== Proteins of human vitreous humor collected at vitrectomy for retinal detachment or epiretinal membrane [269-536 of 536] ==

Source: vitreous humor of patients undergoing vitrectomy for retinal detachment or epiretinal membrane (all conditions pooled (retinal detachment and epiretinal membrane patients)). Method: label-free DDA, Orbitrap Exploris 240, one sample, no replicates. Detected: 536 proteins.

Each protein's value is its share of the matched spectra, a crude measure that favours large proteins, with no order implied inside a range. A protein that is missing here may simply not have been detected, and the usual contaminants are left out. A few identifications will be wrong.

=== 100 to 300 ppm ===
symbol	accession	description
A0A0G2JRQ6	A0A0G2JRQ6	Ig-like domain-containing protein
AGA	P20933	N(4)-(beta-N-acetylglucosaminyl)-L-asparaginase
AKR1B1	P15121	Aldo-keto reductase family 1 member B1
ANGPTL7	O43827	Angiopoietin-related protein 7
APOM	Q5SRP5	Apolipoprotein M
ATRN	O75882	Attractin
B4GALT1	P15291	Beta-1,4-galactosyltransferase 1
BCAN	Q96GW7	Brevican core protein
BHMT	Q93088	Betaine--homocysteine S-methyltransferase 1
C1RL	Q9NZP8	Complement C1r subcomponent-like protein
C4B	A0A140TA29	Complement C4-B
CA1	P00915	Carbonic anhydrase 1
CD44	H0YCV9	CD44 antigen
CKB	A0A0S2Z471	Creatine kinase
CLSTN3	Q9BQT9	Calsyntenin-3
COTL1	Q14019	Coactosin-like protein
CPB2	Q96IY4	Carboxypeptidase B2
CPQ	Q9Y646	Carboxypeptidase Q
EFEMP2	O95967	EGF-containing fibulin-like extracellular matrix protein 2
EIF4A1	P60842	Eukaryotic initiation factor 4A-I
GDI1	P31150	Rab GDP dissociation inhibitor alpha
GNAT1	P11488	Guanine nucleotide-binding protein G(t) subunit alpha-1
GPR37	O15354	Prosaposin receptor GPR37
GSR	P00390	Glutathione reductase, mitochondrial
H2BC21	Q16778	Histone H2B type 2-E
H4C1	P62805	Histone H4
HABP2	Q14520	Factor VII-activating protease
HBD	P02042	Hemoglobin subunit delta
IGFBP3	P17936	Insulin-like growth factor-binding protein 3
IGFBP5	P24593	Insulin-like growth factor-binding protein 5
IGHV1-18	A0A0C4DH31	Immunoglobulin heavy variable 1-18
IGHV1-2	P23083	Immunoglobulin heavy variable 1-2
IGHV1-3	A0A0C4DH29	Immunoglobulin heavy variable 1-3
IGHV3-43D	P0DP04	Immunoglobulin heavy variable 3-43D
IGHV3-49	A0A0A0MS15	Immunoglobulin heavy variable 3-49
IGHV4-34	P06331	Immunoglobulin heavy variable 4-34
IGKV2-24	A0A0C4DH68	Immunoglobulin kappa variable 2-24
IGLV1-44	P01699	Immunoglobulin lambda variable 1-44
IGLV8-61	A0A075B6I0	Immunoglobulin lambda variable 8-61
LGALS1	P09382	Galectin-1
LMAN2	D6RDX1	Vesicular integral-membrane protein VIP36
LRP1	Q07954	Prolow-density lipoprotein receptor-related protein 1
LSAMP	Q13449	Limbic system-associated membrane protein
MEGF10	Q96KG7	Multiple epidermal growth factor-like domains protein 10
MFAP2	P55001	Microfibrillar-associated protein 2
MGP	P08493	Matrix Gla protein
MSN	P26038	Moesin
MST1	P26927	Hepatocyte growth factor-like protein
NEGR1	Q7Z3B1	Neuronal growth regulator 1
NELL2	Q99435	Protein kinase C-binding protein NELL2
NEO1	Q92859	Neogenin
NFASC	H7BY57	Neurofascin
NME2	P22392	Nucleoside diphosphate kinase B
OMG	P23515	Oligodendrocyte-myelin glycoprotein
PAPPA2	Q9BXP8	Pappalysin-2
PCBD1	P61457	Pterin-4-alpha-carbinolamine dehydratase
PCMT1	P22061	Protein-L-isoaspartate(D-aspartate) O-methyltransferase
PEBP4	Q96S96	Phosphatidylethanolamine-binding protein 4
PFKL	P17858	ATP-dependent 6-phosphofructokinase, liver type
PLTP	P55058	Phospholipid transfer protein
PLXNB2	O15031	Plexin-B2
PRDX1	Q06830	Peroxiredoxin-1
PRNP	A2A2V1	Major prion protein
PTN	P21246	Pleiotrophin
PYGB	P11216	Glycogen phosphorylase, brain form
QSOX1	O00391	Sulfhydryl oxidase 1
SAA1	P0DJI8	Serum amyloid A-1 protein
SCRG1	O75711	Scrapie-responsive protein 1
SDCBP	G5EA09	Syndecan binding protein (Syntenin), isoform CRA_a
SDF4	A0A5F9UP49	45 kDa calcium-binding protein
SEMA3F	C9JPG5	Semaphorin-3F
SERPINB9	P50453	Serpin B9
SERPINI1	Q99574	Neuroserpin
SHBG	I3L145	Sex hormone-binding globulin
TGFBI	Q15582	Transforming growth factor-beta-induced protein ig-h3
TNMD	Q9H2S6	Tenomodulin

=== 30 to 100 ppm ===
gene	accession	name
A0A8Q3SIA1	A0A8Q3SIA1	Complement factor H
ADAMTS1	Q9UHI8	A disintegrin and metalloproteinase with thrombospondin motifs 1
ADGRL1	O94910	Adhesion G protein-coupled receptor L1
ADSL	A0A7P0T9A7	Adenylosuccinate lyase
AHCY	P23526	Adenosylhomocysteinase
ALDH9A1	P49189	4-trimethylaminobutyraldehyde dehydrogenase
ANK2	A0A5F9ZGZ1	Ankyrin-2
APEH	P13798	Acylamino-acid-releasing enzyme
ASAH1	A0A1B0GUE3	Acid ceramidase
ATP6AP1	Q15904	V-type proton ATPase subunit S1
ATP6V1A	P38606	V-type proton ATPase catalytic subunit A
C1QC	P02747	Complement C1q subcomponent subunit C
C1QTNF3-AMACR	E9PGA6	C1QTNF3-AMACR readthrough (NMD candidate)
CADM2	Q8N3J6	Cell adhesion molecule 2
CADM4	Q8NFZ8	Cell adhesion molecule 4
CALR	K7EL50	Calreticulin
CAT	P04040	Catalase
CCN2	P29279	CCN family member 2
CCT3	B4DUR8	T-complex protein 1 subunit gamma
CCT4	P50991	T-complex protein 1 subunit delta
CCT6A	P40227	T-complex protein 1 subunit zeta
CCT7	Q99832	T-complex protein 1 subunit eta
CDON	A0A804HL16	Cell adhesion molecule-related/down-regulated by oncogenes
CERK	Q8TCT0	Ceramide kinase
CFL1	E9PQB7	Cofilin-1
COL22A1	Q8NFW1	Collagen alpha-1(XXII) chain
COL9A3	Q14050	Collagen alpha-3(IX) chain
COLEC12	Q5KU26	Collectin-12
COMP	P49747	Cartilage oligomeric matrix protein
CPN2	P22792	Carboxypeptidase N subunit 2
CRYGA	P11844	Gamma-crystallin A
CTBS	Q01459	Di-N-acetylchitobiase
CYB5R2	Q6BCY4	NADH-cytochrome b5 reductase 2
DCN	P07585	Decorin
DNASE2	O00115	Deoxyribonuclease-2-alpha
DPP7	Q9UHL4	Dipeptidyl peptidase 2
EEF1A2	Q05639	Elongation factor 1-alpha 2
EEF2	P13639	Elongation factor 2
F9	P00740	Coagulation factor IX
FCGR3A	H0Y755	Low affinity immunoglobulin gamma Fc region receptor III-A
FGFBP2	Q9BYJ0	Fibroblast growth factor-binding protein 2
FLNA	A0A7P0NMY4	Filamin-A
FMOD	A0A3B3IRN5	Fibromodulin
FSTL4	Q6MZW2	Follistatin-related protein 4
FTL	P02792	Ferritin light chain
GAA	P10253	Lysosomal alpha-glucosidase
GFAP	P14136	Glial fibrillary acidic protein
GLA	A0A3B3IUC4	Alpha-galactosidase
GRIA4	P48058	Glutamate receptor 4
H3-3A	P84243	Histone H3.3
HEXB	Q5URX0	Beta-N-acetylhexosaminidase
HPD	P32754	4-hydroxyphenylpyruvate dioxygenase
HSP90AA1	P07900	Heat shock protein HSP 90-alpha
HSPA13	P48723	Heat shock 70 kDa protein 13
HSPA5	P11021	Endoplasmic reticulum chaperone BiP
IDS	P22304	Iduronate 2-sulfatase
IGFALS	P35858	Insulin-like growth factor-binding protein complex acid labile subunit
IGHV2-70D	A0A0C4DH43	Immunoglobulin heavy variable 2-70D
IGHV5-51	A0A0C4DH38	Immunoglobulin heavy variable 5-51
IGKV1-12	A0A0C4DH73	Immunoglobulin kappa variable 1-12
IGKV1-17	P01599	Immunoglobulin kappa variable 1-17
IGKV1-8	A0A0C4DH67	Immunoglobulin kappa variable 1-8
IGLV1-40	P01703	Immunoglobulin lambda variable 1-40
IGLV2-14	P01704	Immunoglobulin lambda variable 2-14
IGLV3-10	A0A075B6K4	Immunoglobulin lambda variable 3-10
IGLV3-21	P80748	Immunoglobulin lambda variable 3-21
IL6ST	P40189	Interleukin-6 receptor subunit beta
JCHAIN	D6RD17	Immunoglobulin J chain
KLKB1	P03952	Plasma kallikrein
KPNB1	Q14974	Importin subunit beta-1
L1CAM	P32004	Neural cell adhesion molecule L1
LCTL	A0A8Q3WKK9	Lactase-like protein
LDHA	P00338	L-lactate dehydrogenase A chain
LRTM1	Q9HBL6	Leucine-rich repeat and transmembrane domain-containing protein 1
LTBP3	Q9NS15	Latent-transforming growth factor beta-binding protein 3
LYNX1	A0A087WZS0	Ly-6/neurotoxin-like protein 1
MDH1	B8ZZ51	Malate dehydrogenase, cytoplasmic
MEGF8	Q7Z7M0	Multiple epidermal growth factor-like domains protein 8
MVP	Q14764	Major vault protein
NDUFA13	Q9P0J0	NADH dehydrogenase [ubiquinone] 1 alpha subcomplex subunit 13
NECTIN1	Q15223	Nectin-1
NTM	Q9P121	Neurotrimin
OGN	P20774	Mimecan
OLFM1	Q99784	Noelin
OLFM2	O95897	Noelin-2
OLFML3	B4DNG0	Olfactomedin-like protein 3
P0DOX3	P0DOX3	Immunoglobulin delta heavy chain
PAM	A0A8C8KD64	Peptidyl-glycine alpha-amidating monooxygenase
PFN1	P07737	Profilin-1
PI16	Q6UXB8	Peptidase inhibitor 16
PITHD1	Q9GZP4	PITH domain-containing protein 1
PON1	P27169	Serum paraoxonase/arylesterase 1
PPT1	A0A286YFF7	Palmitoyl-protein thioesterase 1
PRDX6	P30041	Peroxiredoxin-6
PTPRS	Q13332	Receptor-type tyrosine-protein phosphatase S
RAB6A	P20340	Ras-related protein Rab-6A
RAN	B5MDF5	GTP-binding nuclear protein Ran
RAP1B	P61224	Ras-related protein Rap-1b
RBP1	A0A0A0MTB9	Retinol-binding protein 1
RS1	O15537	Retinoschisin
SELENOP	P49908	Selenoprotein P
SEMA3B	A0A0C4DGV8	Semaphorin-3B
SEMA4B	Q9NPR2	Semaphorin-4B
SERPINA5	P05154	Plasma serine protease inhibitor
SERPINA7	P05543	Thyroxine-binding globulin
SFRP2	Q96HF1	Secreted frizzled-related protein 2
SIAE	Q9HAT2	Sialate O-acetylesterase
SPINK4	O60575	Serine protease inhibitor Kazal-type 4
SULF2	Q8IWU5	Extracellular sulfatase Sulf-2
TBCB	A0A494C0X0	Tubulin-folding cofactor B
TCP1	E7ERF2	T-complex protein 1 subunit alpha
TGFB2	P61812	Transforming growth factor beta-2 proprotein
TNR	Q92752	Tenascin-R
TP53I3	Q53FA7	Quinone oxidoreductase PIG3
TUBB	Q5JP53	Tubulin beta chain
TWSG1	Q9GZX9	Twisted gastrulation protein homolog 1
TYRP1	C9JZ52	5,6-dihydroxyindole-2-carboxylic acid oxidase
WFIKKN2	Q8TEU8	WAP, Kazal, immunoglobulin, Kunitz and NTR domain-containing protein 2
YWHAE	P62258	14-3-3 protein epsilon
YWHAG	P61981	14-3-3 protein gamma
ZNF511-PRAP1	H7BY64	ZNF511-PRAP1 readthrough

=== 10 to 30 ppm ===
gene name	accession	description
ACTA1	P68133	Actin, alpha skeletal muscle
AMDHD1	Q96NU7	Probable imidazolonepropionase
ARSB	P15848	Arylsulfatase B
CCT5	E9PCA1	T-complex protein 1 subunit epsilon
CES1	P23141	Liver carboxylesterase 1
CLSTN2	Q9H4D0	Calsyntenin-2
CNTN2	A0A1W2PQ11	Contactin-2
COCH	A0A2R8Y3T0	Cochlin
COL23A1	Q86Y22	Collagen alpha-1(XXIII) chain
CSF1R	E9PEK4	Receptor protein-tyrosine kinase
CYTL1	Q9NRR1	Cytokine-like protein 1
DPYSL2	Q16555	Dihydropyrimidinase-related protein 2
DSC2	Q02487	Desmocollin-2
DSTN	F6RFD5	Destrin
EPB41	A0A2R8Y7Y3	Protein 4.1
ESD	P10768	S-formylglutathione hydrolase
FAH	H0YLC7	Fumarylacetoacetase
FBLN5	G3V4U0	Fibulin-5
GALM	Q96C23	Galactose mutarotase
GALNT2	Q10471	Polypeptide N-acetylgalactosaminyltransferase 2
GOLM1	Q8NBJ4	Golgi membrane protein 1
GPI	P06744	Glucose-6-phosphate isomerase
HSP90AB1	P08238	Heat shock protein HSP 90-beta
IGHV1-24	A0A0C4DH33	Immunoglobulin heavy variable 1-24
IMPA1	H0YBL1	Inositol-1-monophosphatase
ISLR	O14498	Immunoglobulin superfamily containing leucine-rich repeat protein
ITIH3	A0A087WW43	Inter-alpha-trypsin inhibitor heavy chain H3
LBP	P18428	Lipopolysaccharide-binding protein
LEFTY2	O00292	Left-right determination factor 2
LMAN1	P49257	Protein ERGIC-53
MAPK3	E9PQW4	Mitogen-activated protein kinase
MFAP4	P55083	Microfibril-associated glycoprotein 4
NAP1L4	Q99733	Nucleosome assembly protein 1-like 4
NAXD	A0A7P0T9D8	ATP-dependent (S)-NAD(P)H-hydrate dehydratase
NPEPPS	E9PLK3	Aminopeptidase
NRXN2	G5E9G7	Neurexin 2, isoform CRA_a
PDE6B	P35913	Rod cGMP-specific 3',5'-cyclic phosphodiesterase subunit beta
PDIA3	A0A8I5QKQ5	Protein disulfide-isomerase
PRCP	B3KR26	Lysosomal Pro-X carboxypeptidase
PRKCSH	K7ELL7	Glucosidase 2 subunit beta
PROM1	O43490	Prominin-1
PRPS1	B1ALA9	Ribose-phosphate pyrophosphokinase 1
PTPRZ1	A0A494C0U4	Protein-tyrosine-phosphatase
PTX3	P26022	Pentraxin-related protein PTX3
PVR	A0A0A0MSA9	Poliovirus receptor
QDPR	P09417	Dihydropteridine reductase
RAB11A	P62491	Ras-related protein Rab-11A
RAC3	J3QLK0	Ras-related C3 botulinum toxin substrate 3
RNH1	P13489	Ribonuclease inhibitor
SEC14L2	B3KRD8	SEC14-like 2 (S. cerevisiae), isoform CRA_c
SERPINA4	P29622	Kallistatin
SERPINE3	A8MV23	Serpin E3
SEZ6L	B0QYH5	Seizure 6-like protein
TBCA	O75347	Tubulin-specific chaperone A
TPM3	J3KN67	Tropomyosin alpha-3 chain
VSTM2A	F8W8J5	V-set and transmembrane domain-containing protein 2A
WDR1	D6RD66	WD repeat-containing protein 1

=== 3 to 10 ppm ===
gene name	accession	protein
ARHGDIA	P52565	Rho GDP-dissociation inhibitor 1
BLVRB	P30043	Flavin reductase (NADPH)
CA2	P00918	Carbonic anhydrase 2
CNDP1	Q96KN2	Beta-Ala-His dipeptidase
COL1A2	P08123	Collagen alpha-2(I) chain
F10	P00742	Coagulation factor X
KERA	O60938	Keratocan
ME1	P48163	NADP-dependent malic enzyme
NAGLU	P54802	Alpha-N-acetylglucosaminidase
NTNG1	Q9Y2I2	Netrin-G1
PGM5	Q15124	Phosphoglucomutase-like protein 5
PLXDC2	Q6UX71	Plexin domain-containing protein 2
RPS27A	J3QTR3	Ubiquitin-40S ribosomal protein S27a
SMYD5	Q6GMV2	Protein-lysine N-trimethyltransferase SMYD5